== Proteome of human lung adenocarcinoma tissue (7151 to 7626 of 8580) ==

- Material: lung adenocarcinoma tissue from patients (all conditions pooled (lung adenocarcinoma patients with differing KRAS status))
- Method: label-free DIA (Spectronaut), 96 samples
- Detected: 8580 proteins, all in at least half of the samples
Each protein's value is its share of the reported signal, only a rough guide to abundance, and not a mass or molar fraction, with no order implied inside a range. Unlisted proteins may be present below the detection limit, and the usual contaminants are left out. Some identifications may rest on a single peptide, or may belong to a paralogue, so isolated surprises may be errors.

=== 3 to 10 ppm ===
- AATF
- ABHD6
- ABLIM3
- ABO
- ABTB2
- ACAD10
- ACAN
- ACOT4
- ACTR6
- ACTR8
- ACVR1
- ADCK5
- AFAP1L2
- AFF2
- AFMID
- AGAP1
- AGTPBP1
- ALKBH6
- ANKRD40CL
- ANKRD50
- ANXA10
- AP4B1
- ARHGAP44
- ARHGEF15
- ARL6
- ARVCF
- ASAP2
- ASB9
- ASPA
- ASXL2
- ATAT1
- ATG2A
- ATP6V0D2
- ATXN1
- B3GLCT
- B3GNT3
- BACH1
- BANP
- BCAP29
- BCHE
- BLTP2
- BLTP3A
- BMS1
- BPIFA1
- BPTF
- BTN2A1
- C11orf52
- C18orf25
- C1orf174
- C1orf43
- C2orf69
- C5orf24
- C9orf50
- C9orf72
- CA9
- CABIN1
- CACFD1
- CAPN8
- CARD8
- CASTOR2
- CCDC71L
- CCDC88A
- CCNC
- CCR1
- CD177
- CD180
- CD320
- CDK19
- CEP20
- CFAP298
- CFAP52
- CGAS
- CGNL1
- CHCHD6
- CHD8
- CHKA
- CHN1
- CIR1
- CIZ1
- CLCN5
- CLN3
- CMIP
- CNK3/IPCEF1
- COA4
- COL16A1
- COX16
- COX18
- CPTP
- CRACD
- CRISP3
- CSGALNACT2
- CST7
- CTCF
- CTDSP2
- CTDSPL2
- CTF1
- CTSO
- CYB5R4
- DAAM1
- DAPP1
- DDX55
- DGKZ
- DIS3L
- DMAC2
- DNAJB14
- DNAJC25
- DNTTIP2
- DSC2
- DTD2
- DVL1
- ECD
- EDN3
- EEIG1
- EEPD1
- EIF4EBP1
- ELAPOR2
- ELF2
- EMB
- ENTPD5
- EP400
- ERCC1
- ERCC5
- ERG
- ESS2
- EVC2
- EXT1
- EXT2
- FADS2
- FAM174B
- FAM234A
- FAM32A
- FAM83E
- FBXO42
- FBXO9
- FGFR2
- FILIP1L
- FKRP
- FLT1
- FOSL2
- FPGS
- FSTL1
- FUT3
- GASK1B
- GCC2
- GDAP2
- GEM
- GEMIN6
- GIGYF1
- GNA12
- GNL3L
- GOLGA1
- GPAT3
- GPATCH11
- GPATCH8
- GPR107
- GPR180
- GRB7
- GSKIP
- GTF2E2
- GUF1
- GZMM
- HABP4
- HAPLN1
- HEATR6
- HECA
- HEPH
- HERPUD1
- HIGD2A
- HIRIP3
- HMCN2
- IFNGR1
- IFT46
- IGFBP2
- IGFBP4
- IGHV3-43
- IGKV1-16
- IL33
- IL3RA
- IL6ST
- ING1
- ING4
- INO80
- INO80E
- INTS2
- IPO13
- IRAG2
- IRAK3
- IRF2
- IRS1
- IRS2
- ITFG2
- ITPKB
- ITPKC
- JOSD2
- KCTD18
- KDR
- KIAA0513
- KIF1A
- KIFAP3
- KIRREL1
- KLF3
- KLHL26
- KLK11
- KMO
- KPTN
- KSR1
- LARP1B
- LCORL
- LECT2
- LHFPL2
- LIG4
- LMBRD1
- LOXHD1
- LOXL2
- LPL
- LRRC1
- LRRC14
- LRRC41
- LRRC8E
- LZTR1
- MANEA
- MAP1LC3A
- MAP3K11
- MAP3K7
- MAPKAP1
- MAST4
- MCUR1
- MED10
- MEF2C
- MEGF9
- MEIS1
- MFNG
- MFSD5
- MICAL3
- MIDEAS
- MINPP1
- MKNK1
- MPHOSPH8
- MREG
- MRTFA
- MSL1
- MSMO1
- MTFMT
- MTPAP
- MTSS1
- MTSS2
- MTUS1
- MUC6
- MUSTN1
- MVB12B
- NAA40
- NAGPA
- NAGS
- NCAPG
- NCCRP1
- NCOA7
- NCS1
- NDUFA4L2
- NDUFAF1
- NDUFAF6
- NECTIN1
- NEK1
- NFATC1
- NFKBIB
- NFX1
- NHSL2
- NLRP2
- NOTCH2
- NOVA2
- NRK
- NSMAF
- NSMCE3
- NUDT6
- NUP42
- ORC4
- OSCP1
- OTUD7B
- PACC1
- PARP16
- PARP2
- PCID2
- PCNX3
- PDCD11
- PDE3A
- PDRG1
- PEAK1
- PEBP4
- PHETA1
- PHF8
- PIGA
- PIGH
- PIK3CG
- PIP4P2
- PKP2
- PLCL1
- PLN
- PLXNA2
- PNPLA2
- POGLUT2
- POLRMT
- POP5
- PPP1R11
- PPP2R1B
- PRADC1
- PRAM1
- PRKACB
- PRMT3
- PRND
- PRORP
- PRPF18
- PRR36
- PRRX1
- PSD4
- PTP4A3
- PTPRS
- RAB28
- RAMP3
- RANBP10
- RANGRF
- RASSF7
- RB1
- RBMX2
- RFFL
- RFX1
- RHBDF1
- RICTOR
- RIN1
- RIOK1
- RMND5A
- RNPC3
- RPL22L1
- RSBN1
- RSPH4A
- RUNDC1
- RUNX2
- S1PR2
- SARAF
- SBF2
- SCAF1
- SCARF1
- SCGB3A2
- SCN7A
- SDC2
- SDF2
- SEC14L1
- SELP
- SEPSECS
- SERINC5
- SERPINA10
- SERPINB10
- SESN3
- SFRP2
- SGTB
- SH2B1
- SH2D1A
- SH3PXD2A
- SIGLEC9
- SIK3
- SLC16A2
- SLC25A17
- SLC25A33
- SLC31A1
- SLC35B1
- SLC35B3
- SLC41A3
- SLC6A4
- SLC7A1
- SLC7A6OS
- SMAD5
- SMC2
- SMIM22
- SNX13
- SNX14
- SNX21
- SP1
- SPA17
- SPAG1
- SPATS2
- SPIRE1
- SPTBN2
- SPTY2D1
- SSNA1
- ST6GALNAC1
- STIM2
- STK19
- STRADA
- STX2
- SUFU
- SULT1B1
- SUPT7L
- SVEP1
- TACC2
- TADA2B
- TAF2
- TAF6
- TARBP1
- TBC1D9
- TBPL1
- TEAD3
- TECPR2
- TEFM
- TFE3
- THBS3
- THSD4
- TIMP2
- TK1
- TLR8
- TMC5
- TMEM102
- TMEM131
- TMEM53
- TMEM62
- TMEM81
- TOX3
- TP53INP2
- TPCN1
- TRAC
- TRAPPC14
- TRIAP1
- TRIL
- TRIM24
- TRIM29
- TRMT11
- TRMT61B
- TRMU
- TTC21B
- TTC28
- TTC7A
- TTPAL
- TUSC3
- TUT1
- UBAP2
- UCK2
- UHRF2
- UQCC4
- URGCP
- USP28
- USP3
- UTP14A
- UTP23
- VAMP4
- VEGFA
- VEGFD
- VEZT
- VGLL4
- VHL
- VIL1
- VNN1
- VPS13D
- VPS37A
- VRK3
- WASHC2C
- WDFY2
- WDFY3
- WDTC1
- WRAP53
- WWP2
- XPO6
- YEATS4
- ZBED1
- ZBTB20
- ZBTB4
- ZC3H13
- ZCCHC3
- ZCRB1
- ZER1
- ZFC3H1
- ZMYM4
- ZNF143
- ZNF362
- ZNF462
- ZNF511
- ZNF524
- ZNF703
- ZNF830
- ZNHIT3